# A0A0D9RHE8 MARCKS-related protein in Chlorocebus sabaeus

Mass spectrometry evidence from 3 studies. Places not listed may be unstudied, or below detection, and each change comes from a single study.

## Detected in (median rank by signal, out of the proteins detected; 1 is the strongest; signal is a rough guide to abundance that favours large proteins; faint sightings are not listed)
- COS-7 cells; rank 740 of 7900 (1 study)
- Vero E6 cells; rank 2400 of 6100 (1 study)
- Vero E6 cells (Chlorocebus sabaeus with Severe acute respiratory syndrome coronavirus 2); rank 2700 of 5300 (2 studies, 2300 to 3100)